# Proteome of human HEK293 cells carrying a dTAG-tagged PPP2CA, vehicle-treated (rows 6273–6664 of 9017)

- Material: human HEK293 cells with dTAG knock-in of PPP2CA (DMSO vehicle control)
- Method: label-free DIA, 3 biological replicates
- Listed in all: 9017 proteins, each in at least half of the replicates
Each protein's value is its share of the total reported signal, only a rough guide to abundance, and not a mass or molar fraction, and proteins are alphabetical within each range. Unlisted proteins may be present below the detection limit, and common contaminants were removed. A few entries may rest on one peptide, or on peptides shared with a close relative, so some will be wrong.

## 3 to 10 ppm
gene_name	description
ABTB2	Ankyrin repeat and BTB/POZ domain-containing protein 2
ACAD10	Acyl-CoA dehydrogenase family member 10
ACTR3B	Actin-related protein 3B
ADAM15	Disintegrin and metalloproteinase domain-containing protein 15
ADCY9	Adenylate cyclase type 9
ADGRL3	Adhesion G protein-coupled receptor L3
ADNP2	Activity-dependent neuroprotector homeobox protein 2
AFTPH	Aftiphilin
AGO3	Protein argonaute-3
AMD1	S-adenosylmethionine decarboxylase proenzyme
AMER1	APC membrane recruitment protein 1
ANKRD49	Ankyrin repeat domain-containing protein 49
AP4E1	AP-4 complex subunit epsilon-1
AP4S1	AP-4 complex subunit sigma-1
AP5B1	AP-5 complex subunit beta-1
APC/APC2	Adenomatous polyposis coli protein
ARFRP1	ADP-ribosylation factor-related protein 1
ARG2	Arginase-2, mitochondrial
ARHGAP18	Rho GTPase-activating protein 18
ARHGEF26	Rho guanine nucleotide exchange factor 26
ARL14EP	ARL14 effector protein
ARL15	ADP-ribosylation factor-like protein 15
ARL5B	ADP-ribosylation factor-like protein 5B
ARSK	Arylsulfatase K
ASAP1	Arf-GAP with SH3 domain, ANK repeat and PH domain-containing protein 1
ASB3	Ankyrin repeat and SOCS box protein 3
ASTE1	Single-strand DNA endonuclease ASTE1
ATAD2B	ATPase family AAA domain-containing protein 2B
ATF6	Cyclic AMP-dependent transcription factor ATF-6 alpha
ATP7A	Copper-transporting ATPase 1
BANP	Protein BANP
BCAR1	Breast cancer anti-estrogen resistance protein 1
BCL2L2	Bcl-2-like protein 2
BHLHA15	Class A basic helix-loop-helix protein 15
BICRA	BRD4-interacting chromatin-remodeling complex-associated protein
BIN3	Bridging integrator 3
BLOC1S2	Biogenesis of lysosome-related organelles complex 1 subunit 2
BRD9	Bromodomain-containing protein 9
BRF1	Transcription factor IIIB 90 kDa subunit
BRIP1	Fanconi anemia group J protein
C19orf12	Protein C19orf12
C6orf89	Bombesin receptor-activated protein C6orf89
C7orf26	
C8orf37	
CA13	Carbonic anhydrase 13
CADM4	Cell adhesion molecule 4
CAMK4	Calcium/calmodulin-dependent protein kinase type IV
CASP8	Caspase-8
CASP9	Caspase-9
CAV1	Caveolin-1
CAVIN1	Caveolae-associated protein 1
CCDC127	Coiled-coil domain-containing protein 127
CCDC186	Coiled-coil domain-containing protein 186
CCM2	Cerebral cavernous malformations 2 protein
CCSMST1	
CD46	Membrane cofactor protein
CDC37L1	Hsp90 co-chaperone Cdc37-like 1
CDC42EP2	Cdc42 effector protein 2
CDC6	Cell division control protein 6 homolog
CDK17	Cyclin-dependent kinase 17
CDK19/CDK8	Cyclin-dependent kinase 19
CDK8	Cyclin-dependent kinase 8
CDR2L	Cerebellar degeneration-related protein 2-like
CDS2	Phosphatidate cytidylyltransferase 2
CDT1	DNA replication factor Cdt1
CEBPB	CCAAT/enhancer-binding protein beta
CENATAC	Centrosomal AT-AC splicing factor
CENPK	Centromere protein K
CEP170B	Centrosomal protein of 170 kDa protein B
CEP290	Centrosomal protein of 290 kDa
CEP350	Centrosome-associated protein 350
CEP41	Centrosomal protein of 41 kDa
CEP76	Centrosomal protein of 76 kDa
CERS1	Ceramide synthase 1
CETN3	Centrin-3
CFI	Complement factor I
CHD9	Chromodomain-helicase-DNA-binding protein 9
CHDH	Choline dehydrogenase, mitochondrial
CHKB	Choline/ethanolamine kinase
CHST14	Carbohydrate sulfotransferase 14
CISD3	CDGSH iron-sulfur domain-containing protein 3, mitochondrial
CLDND1	Claudin domain-containing protein 1
CMTR2	Cap-specific mRNA (nucleoside-2'-O-)-methyltransferase 2
COL1A1	Collagen alpha-1(I) chain
COL3A1	Collagen alpha-1(III) chain
COLEC12	Collectin-12
COMP/THBS4	Cartilage oligomeric matrix protein
COQ8B	Atypical kinase COQ8B, mitochondrial
CORO2A	Coronin-2A
CPLX1	Complexin-1
CPNE7	Copine-7
CYBA	Cytochrome b-245 light chain
CYP20A1	Cytochrome P450 20A1
CYP2S1	Cytochrome P450 2S1
CYP2U1	Cytochrome P450 2U1
D2HGDH	D-2-hydroxyglutarate dehydrogenase, mitochondrial
DCAF10	DDB1- and CUL4-associated factor 10
DDX12P	Putative ATP-dependent DNA helicase DDX12
DENND4B	DENN domain-containing protein 4B
DHDDS	Dehydrodolichyl diphosphate synthase complex subunit DHDDS
DHRS11	Dehydrogenase/reductase SDR family member 11
DHRS13	Dehydrogenase/reductase SDR family member 13
DLX6	Homeobox protein DLX-6
DNAJC24	DnaJ homolog subfamily C member 24
DNMBP	Dynamin-binding protein
DNTTIP1	Deoxynucleotidyltransferase terminal-interacting protein 1
DOT1L	Histone-lysine N-methyltransferase, H3 lysine-79 specific
DTD1	D-aminoacyl-tRNA deacylase 1
DYNC2I1	Cytoplasmic dynein 2 intermediate chain 1
EAPP	E2F-associated phosphoprotein
EGFL7	Epidermal growth factor-like protein 7
EIF1B	Eukaryotic translation initiation factor 1b
EMC9	ER membrane protein complex subunit 9
ENDOG	Endonuclease G, mitochondrial
EPB41L5	Band 4.1-like protein 5
ERAP2	Endoplasmic reticulum aminopeptidase 2
ERF	ETS domain-containing transcription factor ERF
ESCO2	N-acetyltransferase ESCO2
ETFRF1	Electron transfer flavoprotein regulatory factor 1
EXOG	Nuclease EXOG, mitochondrial
FAM107B	Protein FAM107B
FAM118A	Protein FAM118A
FAM3A	Protein FAM3A
FAM76A/FAM76B	Protein FAM76A
FANCB	Fanconi anemia group B protein
FBXL20	F-box/LRR-repeat protein 20
FBXL3	F-box/LRR-repeat protein 3
FBXO45	F-box/SPRY domain-containing protein 1
FCGRT	IgG receptor FcRn large subunit p51
FGF2	Fibroblast growth factor 2
FHIP1A	FHF complex subunit HOOK-interacting protein 1A
FOXP4	Forkhead box protein P4
FPGT	Fucose-1-phosphate guanylyltransferase
FUT8	Alpha-(1,6)-fucosyltransferase
FZD2	Frizzled-2
GABPB2	GA-binding protein subunit beta-2
GALNT1	Polypeptide N-acetylgalactosaminyltransferase 1
GDAP1	Ganglioside-induced differentiation-associated protein 1
GEN1	Flap endonuclease GEN homolog 1
GGT7	Glutathione hydrolase 7
GNAZ	Guanine nucleotide-binding protein G(z) subunit alpha
GNG2	Guanine nucleotide-binding protein G(I)/G(S)/G(O) subunit gamma-2
GNPTG	N-acetylglucosamine-1-phosphotransferase subunit gamma
GON4L/YY1AP1	GON-4-like protein
GOSR2	Golgi SNAP receptor complex member 2
GPATCH1	G patch domain-containing protein 1
GPBP1L1	Vasculin-like protein 1
GPC6	Glypican-6
GPN2	GPN-loop GTPase 2
GSTCD	Glutathione S-transferase C-terminal domain-containing protein
GTF3C6	General transcription factor 3C polypeptide 6
H1-4	Histone H1.4
HABP4	Intracellular hyaluronan-binding protein 4
HACE1	E3 ubiquitin-protein ligase HACE1
HDAC7	Histone deacetylase 7
HELB	DNA helicase B
HLA-DPA1	HLA class II histocompatibility antigen, DP alpha 1 chain
HMCN1	Hemicentin-1
HMGCR	3-hydroxy-3-methylglutaryl-coenzyme A reductase
HOOK2	Protein Hook homolog 2
HOXA13	Homeobox protein Hox-A13
ID4	DNA-binding protein inhibitor ID-4
IFT172	Intraflagellar transport protein 172 homolog
IFT20	Intraflagellar transport protein 20 homolog
IFT52	Intraflagellar transport protein 52 homolog
IFT74	Intraflagellar transport protein 74 homolog
INO80B	INO80 complex subunit B
ITGA1	Integrin alpha-1
ITGA6	Integrin alpha-6
ITK	Tyrosine-protein kinase ITK/TSK
ITM2C	Integral membrane protein 2C
JADE1	Protein Jade-1
JAM2	Junctional adhesion molecule B
JMJD4	2-oxoglutarate and iron-dependent oxygenase JMJD4
KAT14	Cysteine-rich protein 2-binding protein
KAT5	Histone acetyltransferase KAT5
KATNAL1	Katanin p60 ATPase-containing subunit A-like 1
KBTBD8	Kelch repeat and BTB domain-containing protein 8
KIAA1217	Sickle tail protein homolog
KLHL41	Kelch-like protein 41
KLRG2	Killer cell lectin-like receptor subfamily G member 2
KMT2C	Histone-lysine N-methyltransferase 2C
LAMB2	Laminin subunit beta-2
LAPTM4B	Lysosomal-associated transmembrane protein 4B
LIAS	Lipoyl synthase, mitochondrial
LMBR1	Limb region 1 protein homolog
LMBRD2	G-protein coupled receptor-associated protein LMBRD2
LPGAT1	Acyl-CoA:lysophosphatidylglycerol acyltransferase 1
LRCH4	Leucine-rich repeat and calponin homology domain-containing protein 4
LRR1	Leucine-rich repeat protein 1
LRRC20	Leucine-rich repeat-containing protein 20
LSM10	U7 snRNA-associated Sm-like protein LSm10
MAP3K21	Mitogen-activated protein kinase kinase kinase 21
MARCHF6	E3 ubiquitin-protein ligase MARCHF6
MBOAT2	Membrane-bound glycerophospholipid O-acyltransferase 2
MCC	Colorectal mutant cancer protein
MCM9	DNA helicase MCM9
MEF2C	Myocyte-specific enhancer factor 2C
MEF2D	Myocyte-specific enhancer factor 2D
METTL21A	Protein N-lysine methyltransferase METTL21A
METTL25	Probable methyltransferase-like protein 25
MFGE8	Lactadherin
MFSD5	Molybdate-anion transporter
MGRN1	E3 ubiquitin-protein ligase MGRN1
MIB2	E3 ubiquitin-protein ligase MIB2
MIF4GD	MIF4G domain-containing protein
MKRN1	E3 ubiquitin-protein ligase makorin-1
MLLT6	Protein AF-17
MLX	Max-like protein X
MPV17L2	Mpv17-like protein 2
MRM2	rRNA methyltransferase 2, mitochondrial
MRPL51	Large ribosomal subunit protein mL51
MSRA	Mitochondrial peptide methionine sulfoxide reductase
MTG2	Mitochondrial ribosome-associated GTPase 2
MTRF1L	Peptide chain release factor 1-like, mitochondrial
MYL4	Myosin light chain 4
MYO10	Unconventional myosin-X
NABP1	SOSS complex subunit B2
NANP	N-acylneuraminate-9-phosphatase
NCOA1	Nuclear receptor coactivator 1
NDUFAF5	Arginine-hydroxylase NDUFAF5, mitochondrial
NFIC	Nuclear factor 1 C-type
NFKBIA	NF-kappa-B inhibitor alpha
NKIRAS1	NF-kappa-B inhibitor-interacting Ras-like protein 1
NOPCHAP1	NOP protein chaperone 1
NPEPL1	Probable aminopeptidase NPEPL1
NR2C1	Nuclear receptor subfamily 2 group C member 1
NR2F6	Nuclear receptor subfamily 2 group F member 6
NSD1	Histone-lysine N-methyltransferase, H3 lysine-36 specific
NT5C1A	Cytosolic 5'-nucleotidase 1A
OCLN	Occludin
OGFOD3	2-oxoglutarate and iron-dependent oxygenase domain-containing protein 3
OLFM4	Olfactomedin-4
P3H2	Prolyl 3-hydroxylase 2
PAIP2	Polyadenylate-binding protein-interacting protein 2
PDCD7	Programmed cell death protein 7
PEX16	Peroxisomal membrane protein PEX16
PGK2	Phosphoglycerate kinase 2
PHF12	PHD finger protein 12
PHF20L1	PHD finger protein 20-like protein 1
PI4K2B	Phosphatidylinositol 4-kinase type 2-beta
PICK1	PRKCA-binding protein
PIGA	Phosphatidylinositol N-acetylglucosaminyltransferase subunit A
PIGH	Phosphatidylinositol N-acetylglucosaminyltransferase subunit H
PIK3CB	Phosphatidylinositol 4,5-bisphosphate 3-kinase catalytic subunit beta isoform
PKIB	cAMP-dependent protein kinase inhibitor beta
PKMYT1	Membrane-associated tyrosine- and threonine-specific cdc2-inhibitory kinase
PLEKHG3	Pleckstrin homology domain-containing family G member 3
PLPP3	Phospholipid phosphatase 3
PLPP6	Polyisoprenoid diphosphate/phosphate phosphohydrolase PLPP6
PNMA1	Paraneoplastic antigen Ma1
POMGNT1	Protein O-linked-mannose beta-1,2-N-acetylglucosaminyltransferase 1
POMT2	Protein O-mannosyl-transferase 2
POT1	Protection of telomeres protein 1
POTEI	POTE ankyrin domain family member I
PPM1H	Protein phosphatase 1H
PPM1L	Protein phosphatase 1L
PPP1R13L	RelA-associated inhibitor
PPP1R18	Phostensin
PPP1R3D	Protein phosphatase 1 regulatory subunit 3D
PPP2R5A	Serine/threonine-protein phosphatase 2A 56 kDa regulatory subunit alpha isoform
PRELID3B	PRELI domain containing protein 3B
PRNP	
PROS1	Vitamin K-dependent protein S
PRXL2C	Peroxiredoxin-like 2C
PSD3	PH and SEC7 domain-containing protein 3
PSRC1	Proline/serine-rich coiled-coil protein 1
PTPN18	Tyrosine-protein phosphatase non-receptor type 18
PTPRJ	Receptor-type tyrosine-protein phosphatase eta
PXMP4	Peroxisomal membrane protein 4
RAD1	Cell cycle checkpoint protein RAD1
RALGPS2	Ras-specific guanine nucleotide-releasing factor RalGPS2
RAPGEF1	Rap guanine nucleotide exchange factor 1
RC3H1	Roquin-1
RCHY1	RING finger and CHY zinc finger domain-containing protein 1
RCOR2	REST corepressor 2
RECQL5	ATP-dependent DNA helicase Q5
RETREG2	Reticulophagy regulator 2
RFX3	Transcription factor RFX3
RGPD5	RANBP2-like and GRIP domain-containing protein 5/6
RIOK3	Serine/threonine-protein kinase RIO3
RLIM	E3 ubiquitin-protein ligase RLIM
RNF187	E3 ubiquitin-protein ligase RNF187
RPUSD4	Pseudouridylate synthase RPUSD4, mitochondrial
RRAGD	Ras-related GTP-binding protein D
RTN2	Reticulon-2
RUSC1	AP-4 complex accessory subunit RUSC1
SAMD4A	Protein Smaug homolog 1
SCLT1	Sodium channel and clathrin linker 1
SDSL	Serine dehydratase-like
SEC61A2	Protein transport protein Sec61 subunit alpha isoform 2
SELENOO	Protein adenylyltransferase SelO, mitochondrial
SENP1	Sentrin-specific protease 1
SENP2	Sentrin-specific protease 2
SEPHS2	Selenide, water dikinase 2
SERINC3	Serine incorporator 3
SERPINB11	Serpin B11
SESTD1	SEC14 domain and spectrin repeat-containing protein 1
SETD6	N-lysine methyltransferase SETD6
SH3BGRL	Adapter SH3BGRL
SH3GL3	Endophilin-A3
SHKBP1	SH3KBP1-binding protein 1
SIK2	Serine/threonine-protein kinase SIK2
SIPA1	Signal-induced proliferation-associated protein 1
SIRT3	NAD-dependent protein deacetylase sirtuin-3, mitochondrial
SLC23A2	Solute carrier family 23 member 2
SLC25A30	Kidney mitochondrial carrier protein 1
SLC25A51/SLC25A52	Mitochondrial nicotinamide adenine dinucleotide transporter SLC25A51
SLC30A6	Zinc transporter 6
SLX4	Structure-specific endonuclease subunit SLX4
SMAD3	Mothers against decapentaplegic homolog 3
SMAGP	Small cell adhesion glycoprotein
SMG6	Telomerase-binding protein EST1A
SMIM11A	
SMOC1	SPARC-related modular calcium-binding protein 1
SMPDL3B	Acid sphingomyelinase-like phosphodiesterase 3b
SNAPC3	snRNA-activating protein complex subunit 3
SNX13	Sorting nexin-13
SNX29	Sorting nexin-29
SP2	Transcription factor Sp2
SPATS2	Spermatogenesis-associated serine-rich protein 2
SPOP	Speckle-type POZ protein
SRR	Serine racemase
SS18L2	SS18-like protein 2
STING1	Stimulator of interferon genes protein
STK33	Serine/threonine-protein kinase 33
SUGCT	Succinyl-CoA:glutarate CoA-transferase
SVIP	Small VCP/p97-interacting protein
SYNE3	Nesprin-3
TAF1B	TATA box-binding protein-associated factor RNA polymerase I subunit B
TATDN3	Deoxyribonuclease TATDN3
TBC1D17	TBC1 domain family member 17
TECPR1	Tectonin beta-propeller repeat-containing protein 1
TECPR2	Tectonin beta-propeller repeat-containing protein 2
TENT2	Poly(A) RNA polymerase GLD2
TERF2	Telomeric repeat-binding factor 2
TIAM1	Rho guanine nucleotide exchange factor TIAM1
TLCD4	TLC domain-containing protein 4
TMBIM6	Bax inhibitor 1
TMEM126B	Complex I assembly factor TMEM126B, mitochondrial
TMEM131L	Transmembrane protein 131-like
TMEM35B	Transmembrane protein 35B
TNIP2	TNFAIP3-interacting protein 2
TOM1L2	TOM1-like protein 2
TPRG1L	Tumor protein p63-regulated gene 1-like protein
TRAF7	E3 ubiquitin-protein ligase TRAF7
TRIM9	E3 ubiquitin-protein ligase TRIM9
TRIOBP	TRIO and F-actin-binding protein
TRPS1	Zinc finger transcription factor Trps1
TRUB2	Pseudouridylate synthase TRUB2, mitochondrial
TTC33	Tetratricopeptide repeat protein 33
TTF1	Transcription termination factor 1
TTPAL	Alpha-tocopherol transfer protein-like
TUBB8	Tubulin beta-8 chain
TXNDC16	Thioredoxin domain-containing protein 16
TXNL4B	Thioredoxin-like protein 4B
UBALD1	UBA-like domain-containing protein 1
UBE2F	NEDD8-conjugating enzyme UBE2F
UBE3B	Ubiquitin-protein ligase E3B
UBE3D	E3 ubiquitin-protein ligase E3D
UHRF1BP1L	
ULK1	Serine/threonine-protein kinase ULK1
UPRT	Uracil phosphoribosyltransferase homolog
USP32	Ubiquitin carboxyl-terminal hydrolase 32
UST	Uronyl 2-sulfotransferase
UXS1	UDP-glucuronic acid decarboxylase 1
VPS13D	Intermembrane lipid transfer protein VPS13D
VPS41	Vacuolar protein sorting-associated protein 41 homolog
WDR19	WD repeat-containing protein 19
WDR53	WD repeat-containing protein 53
WDR62	WD repeat-containing protein 62
YAE1	Protein YAE1 homolog
YPEL5	Protein yippee-like 5
ZBTB24	Zinc finger and BTB domain-containing protein 24
ZDHHC20	Palmitoyltransferase ZDHHC20
ZEB1	Zinc finger E-box-binding homeobox 1
ZIC5	Zinc finger protein ZIC 5
ZMIZ2	Zinc finger MIZ domain-containing protein 2
ZMYND11	Zinc finger MYND domain-containing protein 11
ZNF106	Zinc finger protein 106
ZNF155/ZNF224/ZNF45	Zinc finger protein 155
ZNF22	Zinc finger protein 22
ZNF330	Zinc finger protein 330
ZNF444	Zinc finger protein 444
ZNF592	Zinc finger protein 592
ZNF609	Zinc finger protein 609
ZNF639	Zinc finger protein 639
ZNF689	
ZNF761	Zinc finger protein 761
ZNF8	Zinc finger protein 8
ZNHIT1	Zinc finger HIT domain-containing protein 1
ZSCAN25	Zinc finger and SCAN domain-containing protein 25